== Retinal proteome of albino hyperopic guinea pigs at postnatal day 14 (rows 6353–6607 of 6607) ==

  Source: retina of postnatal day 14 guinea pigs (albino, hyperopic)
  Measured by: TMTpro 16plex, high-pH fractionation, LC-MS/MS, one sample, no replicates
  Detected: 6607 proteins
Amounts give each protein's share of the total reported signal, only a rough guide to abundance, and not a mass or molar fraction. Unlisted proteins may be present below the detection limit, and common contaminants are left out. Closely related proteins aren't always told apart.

CRY2 (Photolyase/cryptochrome alpha/beta domain-containing protein): 2.6 ppm; SECISBP2 (Ribosomal_L7Ae domain-containing protein): 2.6 ppm; RLF (Uncharacterized protein): 2.6 ppm; H0VGL3 (ASD2 domain-containing protein): 2.6 ppm; GPATCH2 (Uncharacterized protein): 2.6 ppm; LOC100719834 (TLC domain-containing protein): 2.6 ppm; STK11IP (LIP1 domain-containing protein): 2.6 ppm; CD2AP (Uncharacterized protein): 2.6 ppm; CACNA1A (Voltage-dependent P/Q-type calcium channel subunit alpha): 2.6 ppm; PALM2 (Paralemmin 2): 2.6 ppm; CARMIL3 (Uncharacterized protein): 2.5 ppm; MB21D2 (Mab-21 domain-containing protein): 2.5 ppm; FRMD4B (FERM domain-containing protein): 2.5 ppm; ZEB2 (Uncharacterized protein): 2.5 ppm; TWNK (SF4 helicase domain-containing protein): 2.5 ppm; BTBD9 (BTB domain-containing protein): 2.5 ppm; KDM5A (Lysine demethylase 5A): 2.5 ppm; PNPLA4 (PNPLA domain-containing protein): 2.5 ppm; TMEM132E (Uncharacterized protein): 2.5 ppm; SOS1 (Uncharacterized protein): 2.5 ppm; GTF2H3 (Uncharacterized protein): 2.5 ppm; UTP3 (Sas10 domain-containing protein): 2.5 ppm; ARMCX3 (Arm_2 domain-containing protein): 2.5 ppm; USP30 (Ubiquitin carboxyl-terminal hydrolase): 2.5 ppm; SESN1 (Uncharacterized protein): 2.5 ppm.
SENP1 (ULP_PROTEASE domain-containing protein): 2.4 ppm; DDR1 (Tyrosine-protein kinase receptor): 2.4 ppm; KIAA1614 (PDZ domain-containing protein): 2.4 ppm; KLHL11 (BTB domain-containing protein): 2.4 ppm; UGGT2 (Uncharacterized protein): 2.4 ppm; FBXW11 (Uncharacterized protein): 2.4 ppm; KLHL13 (BTB domain-containing protein): 2.4 ppm; TTBK2 (Protein kinase domain-containing protein): 2.4 ppm; WWP1 (E3 ubiquitin-protein ligase): 2.4 ppm; SEMA4C (Uncharacterized protein): 2.4 ppm; LRP8 (EGF-like domain-containing protein): 2.4 ppm; MIF4GD (MIF4G domain-containing protein): 2.4 ppm; KIF1C (Kinesin motor domain-containing protein): 2.4 ppm; DPH1 (2-(3-amino-3-carboxypropyl)histidine synthase subunit 1): 2.4 ppm; GLRA1 (Uncharacterized protein): 2.4 ppm; DVL1 (Uncharacterized protein): 2.4 ppm; GID4 (Uncharacterized protein): 2.4 ppm; TBCK (Uncharacterized protein): 2.4 ppm; AP5Z1 (Uncharacterized protein): 2.4 ppm; SNX15 (PX domain-containing protein): 2.4 ppm; DVL2 (Uncharacterized protein): 2.3 ppm; DDX25 (Uncharacterized protein): 2.3 ppm; KCNMA1 (Potassium calcium-activated channel subfamily M alpha 1): 2.3 ppm; SNX25 (Uncharacterized protein): 2.3 ppm; TPBGL (LRRCT domain-containing protein): 2.3 ppm.
LOC100717006 (F-box protein 44): 2.3 ppm; FBXO11 (Uncharacterized protein): 2.3 ppm; FAM114A1 (Uncharacterized protein): 2.3 ppm; KIAA0930 (Uncharacterized protein): 2.3 ppm; MTMR12 (Myotubularin phosphatase domain-containing protein): 2.3 ppm; CSNK1G1 (Protein kinase domain-containing protein): 2.3 ppm; BAZ2B (Uncharacterized protein): 2.3 ppm; TRMT61A (tRNA (adenine(58)-N(1))-methyltransferase catalytic subunit TRMT61A): 2.3 ppm; ZNF536 (Zinc finger protein 536): 2.2 ppm; PPOX (Protoporphyrinogen oxidase): 2.2 ppm; TXLNG (Uncharacterized protein): 2.2 ppm; ZBTB1 (Uncharacterized protein): 2.2 ppm; AGT (SERPIN domain-containing protein): 2.2 ppm; CYSTM1 (Cysteine rich transmembrane module containing 1): 2.2 ppm; FTO (FTO_NTD domain-containing protein): 2.2 ppm; ADGRB2 (Uncharacterized protein): 2.2 ppm; C18orf21 (Uncharacterized protein): 2.2 ppm; FER (Tyrosine-protein kinase): 2.1 ppm; UBXN2B (Uncharacterized protein): 2.1 ppm; GSE1 (Uncharacterized protein): 2.1 ppm; TTC26 (Intraflagellar transport protein 56): 2.1 ppm; BOP1 (Ribosome biogenesis protein BOP1): 2.1 ppm; UBN1 (Uncharacterized protein): 2 ppm; TRIM56 (Uncharacterized protein): 2 ppm; MMAA (Uncharacterized protein): 2 ppm.
SLC2A6 (MFS domain-containing protein): 2 ppm; PIK3R2 (Phosphoinositide-3-kinase regulatory subunit 2): 2 ppm; Dnttip2 (Fcf2 domain-containing protein): 2 ppm; H0W0R6 (Nucleolar protein 8): 2 ppm; NOS1AP (Nitric oxide synthase 1 adaptor protein): 2 ppm; SERAC1 (Uncharacterized protein): 2 ppm; EDEM3 (alpha-1,2-Mannosidase): 2 ppm; RASSF8 (Ras-associating domain-containing protein): 1.9 ppm; ADCY8 (Adenylate cyclase): 1.9 ppm; N4bp1 (RNase_Zc3h12a domain-containing protein): 1.9 ppm; MNAT1 (CDK-activating kinase assembly factor MAT1): 1.9 ppm; RCBTB2 (BTB domain-containing protein): 1.9 ppm; CDH7 (Cadherin 7): 1.9 ppm; DDX24 (Uncharacterized protein): 1.9 ppm; PIGG (Uncharacterized protein): 1.9 ppm; HERPUD1 (Ubiquitin-like domain-containing protein): 1.9 ppm; LOC100717203 (Ferritin): 1.9 ppm; NOP53 (Ribosome biogenesis protein NOP53): 1.8 ppm; SNX16 (PX domain-containing protein): 1.8 ppm; ARMC7 (Uncharacterized protein): 1.8 ppm; MIB1 (Uncharacterized protein): 1.8 ppm; OLFM3 (Olfactomedin-like domain-containing protein): 1.8 ppm; BCOR (ANK_REP_REGION domain-containing protein): 1.8 ppm; CACNG7 (Voltage-dependent calcium channel gamma-7 subunit): 1.8 ppm; Adipor1 (Uncharacterized protein): 1.8 ppm.
NCK2 (Cytoplasmic protein): 1.8 ppm; CTSC (Pept_C1 domain-containing protein): 1.8 ppm; PPP1R14B (Protein phosphatase 1 regulatory inhibitor subunit 14B): 1.7 ppm; DAB1 (PID domain-containing protein): 1.7 ppm; CARD11 (CARD domain-containing protein): 1.7 ppm; HIRIP3 (CHZ domain-containing protein): 1.7 ppm; INPP5J (IPPc domain-containing protein): 1.7 ppm; PTCD2 (Uncharacterized protein): 1.7 ppm; SAMD8 (SAM domain-containing protein): 1.7 ppm; YPEL5 (Protein yippee-like): 1.7 ppm; ACAP3 (Uncharacterized protein): 1.7 ppm; RAB3B (Uncharacterized protein): 1.7 ppm; OGDHL (Transket_pyr domain-containing protein): 1.7 ppm; LRSAM1 (Uncharacterized protein): 1.7 ppm; LAMC1 (Uncharacterized protein): 1.7 ppm; RIPK1 (Uncharacterized protein): 1.7 ppm; H0VXB5 (Ubiquitin-like domain-containing protein): 1.6 ppm; VSTM2B (Ig-like domain-containing protein): 1.6 ppm; CLK4 (Protein kinase domain-containing protein): 1.6 ppm; THG1L (tRNA(His) guanylyltransferase): 1.6 ppm; PPIP5K2 (Inositol hexakisphosphate and diphosphoinositol-pentakisphosphate kinase): 1.6 ppm; Neurod4 (Neurogenic differentiation factor): 1.6 ppm; CTU2 (Cytoplasmic tRNA 2-thiolation protein 2): 1.5 ppm; FCHSD2 (Uncharacterized protein): 1.5 ppm; RCE1 (Uncharacterized protein): 1.5 ppm.
NFRKB (NFRKB_winged domain-containing protein): 1.5 ppm; SERPINE3 (Serpin family E member 3): 1.5 ppm; FAM129B (PH domain-containing protein): 1.5 ppm; FBXW9 (Uncharacterized protein): 1.5 ppm; ACVR1B (Receptor protein serine/threonine kinase): 1.5 ppm; DMGDH (Uncharacterized protein): 1.5 ppm; SPTA1 (Uncharacterized protein): 1.5 ppm; NOL6 (Nucleolar protein 6): 1.5 ppm; H0UZN0 (SPG11 vesicle trafficking associated, spatacsin): 1.5 ppm; TRHDE (Thyrotropin releasing hormone degrading enzyme): 1.5 ppm; MIEF2 (Mab-21 domain-containing protein): 1.5 ppm; ARMC9 (Armadillo repeat containing 9): 1.4 ppm; PRKDC (Uncharacterized protein): 1.4 ppm; GRK3 (G protein-coupled receptor kinase): 1.4 ppm; TBC1D5 (TBC1 domain family member 5): 1.4 ppm; KANSL3 (Uncharacterized protein): 1.4 ppm; DDX59 (Uncharacterized protein): 1.4 ppm; PRMT3 (C2H2-type domain-containing protein): 1.4 ppm; AK5 (Adenylate kinase 5): 1.4 ppm; AAGAB (Uncharacterized protein): 1.4 ppm; CIT (Citron rho-interacting serine/threonine kinase): 1.4 ppm; A0A286XTL6 (Calx-beta domain-containing protein): 1.3 ppm; BIRC2 (Uncharacterized protein): 1.3 ppm; UGCG (Uncharacterized protein): 1.3 ppm; Crybg1 (Beta/gamma crystallin 'Greek key' domain-containing protein): 1.3 ppm.
PCARE (Photoreceptor cilium actin regulator): 1.3 ppm; ABCA7 (Uncharacterized protein): 1.3 ppm; TTC12 (TPR_REGION domain-containing protein): 1.3 ppm; HMGXB4 (HMG box domain-containing protein): 1.3 ppm; ZNF146 (Uncharacterized protein): 1.3 ppm; CIZ1 (C2H2-type domain-containing protein): 1.3 ppm; RSPRY1 (Uncharacterized protein): 1.3 ppm; DENND1A (UDENN domain-containing protein): 1.3 ppm; GRPEL2 (GrpE protein homolog): 1.3 ppm; MCM2 (DNA helicase): 1.3 ppm; TUT4 (Uncharacterized protein): 1.3 ppm; AUTS2 (Uncharacterized protein): 1.3 ppm; LZTS3 (Uncharacterized protein): 1.3 ppm; ING3 (Inhibitor of growth protein): 1.2 ppm; ENPP4 (Uncharacterized protein): 1.2 ppm; SQLE (Uncharacterized protein): 1.2 ppm; C1galt1 (Glycoprotein-N-acetylgalactosamine 3-beta-galactosyltransferase 1): 1.2 ppm; ZNHIT6 (HIT-type domain-containing protein): 1.2 ppm; TGS1 (Uncharacterized protein): 1.2 ppm; RNF115 (Ring finger protein 115): 1.2 ppm; GPN3 (GPN-loop GTPase 3): 1.2 ppm; DAXX (Death domain associated protein): 1.2 ppm; GTPBP2 (Tr-type G domain-containing protein): 1.2 ppm; MROH1 (Uncharacterized protein): 1.2 ppm; ORC3 (ORC_WH_C domain-containing protein): 1.2 ppm.
LMBR1 (Uncharacterized protein): 1.2 ppm; MRPL14 (Uncharacterized protein): 1.2 ppm; ZMAT4 (Uncharacterized protein): 1.2 ppm; DECR2 (Uncharacterized protein): 1.2 ppm; RIMBP2 (Uncharacterized protein): 1.2 ppm; ZNF318 (Uncharacterized protein): 1.2 ppm; YAE1 (Yae1_N domain-containing protein): 1.1 ppm; ERAL1 (Uncharacterized protein): 1.1 ppm; PARP3 (Poly [ADP-ribose] polymerase): 1.1 ppm; EHD4 (EH domain containing 4): 1.1 ppm; DYNC2LI1 (Uncharacterized protein): 1.1 ppm; B3GALNT2 (Hexosyltransferase): 1.1 ppm; FEZ2 (Fasciculation and elongation protein zeta 2): 1.1 ppm; SENP2 (ULP_PROTEASE domain-containing protein): 1.1 ppm; CFAP97 (Uncharacterized protein): 1.1 ppm; LDLRAP1 (PID domain-containing protein): 1.1 ppm; NT5C1A (Uncharacterized protein): 1.1 ppm; RUNDC3B (RUN domain-containing protein): 1.1 ppm; RNF11 (RING-type domain-containing protein): 1.1 ppm; SDHAF3 (Uncharacterized protein): 1.1 ppm; EPHA7 (Uncharacterized protein): 1 ppm; Slc52a2 (Uncharacterized protein): 1 ppm; ARHGDIB (Uncharacterized protein): 1 ppm; BYSL (Uncharacterized protein): 1 ppm; ARRB2 (Arrestin_C domain-containing protein): 1 ppm.
TTL (Uncharacterized protein): 0.99 ppm; PPFIA4 (Uncharacterized protein): 0.98 ppm; MSRB1 (MsrB domain-containing protein): 0.97 ppm; PTPRN (Uncharacterized protein): 0.95 ppm; GRIK2 (Uncharacterized protein): 0.95 ppm; CAND2 (TIP120 domain-containing protein): 0.95 ppm; CASP2 (Uncharacterized protein): 0.94 ppm; ZBTB47 (Zinc finger and BTB domain containing 47): 0.93 ppm; SSH3 (Uncharacterized protein): 0.91 ppm; CHPF (Hexosyltransferase): 0.91 ppm; FBXL3 (F-box domain-containing protein): 0.91 ppm; TMEM62 (Metallophos domain-containing protein): 0.9 ppm; FDFT1 (Uncharacterized protein): 0.9 ppm; ABHD17A (Hydrolase_4 domain-containing protein): 0.88 ppm; USP54 (USP domain-containing protein): 0.88 ppm; SERPINI1 (SERPIN domain-containing protein): 0.86 ppm; GLRX2 (Glutaredoxin domain-containing protein): 0.86 ppm; TTC7A (Uncharacterized protein): 0.85 ppm; NID1 (Uncharacterized protein): 0.84 ppm; ITIH1 (Uncharacterized protein): 0.84 ppm; MRPL33 (Uncharacterized protein): 0.83 ppm; PHACTR3 (Phosphatase and actin regulator): 0.82 ppm; NGEF (Uncharacterized protein): 0.79 ppm; DAGLA (Lipase_3 domain-containing protein): 0.79 ppm; Vcan (Uncharacterized protein): 0.79 ppm.
USP35 (Ubiquitin carboxyl-terminal hydrolase): 0.78 ppm; TNIP1 (Uncharacterized protein): 0.77 ppm; DAZAP2 (Uncharacterized protein): 0.77 ppm; TRAK2 (Uncharacterized protein): 0.72 ppm; POLR3K (DNA-directed RNA polymerase subunit): 0.7 ppm; MLH1 (DNA_mis_repair domain-containing protein): 0.69 ppm; WDR60 (Cytoplasmic dynein 2 intermediate chain 1): 0.68 ppm; TDP1 (Uncharacterized protein): 0.68 ppm; WHRN (Uncharacterized protein): 0.65 ppm; FBXW8 (Uncharacterized protein): 0.63 ppm; GNA12 (G protein subunit alpha 12): 0.63 ppm; Chrnb2 (Uncharacterized protein): 0.61 ppm; PIBF1 (Uncharacterized protein): 0.61 ppm; MPPED2 (Metallophos domain-containing protein): 0.6 ppm; PCDHAC1 (Protocadherin alpha subfamily C, 1): 0.59 ppm; NDUFAF6 (Uncharacterized protein): 0.58 ppm; Akap13 (A-kinase anchoring protein 13): 0.58 ppm; TRAF3IP1 (Uncharacterized protein): 0.56 ppm; AKAP11 (Uncharacterized protein): 0.55 ppm; Gpr89a (Golgi pH regulator): 0.55 ppm; PRKCZ (Protein kinase C): 0.54 ppm; MAP2K7 (Protein kinase domain-containing protein): 0.54 ppm; SLC29A1 (Uncharacterized protein): 0.53 ppm; ANKRD12 (ANK_REP_REGION domain-containing protein): 0.52 ppm; SLC9A1 (Sodium/hydrogen exchanger): 0.51 ppm.
TCTN3 (DUF1619 domain-containing protein): 0.49 ppm; RAD54L2 (Uncharacterized protein): 0.49 ppm; CSDC2 (CSD_1 domain-containing protein): 0.45 ppm; ZDHHC2 (Palmitoyltransferase): 0.4 ppm; PREX1 (Phosphatidylinositol-3,4,5-trisphosphate dependent Rac exchange factor 1): 0.3 ppm.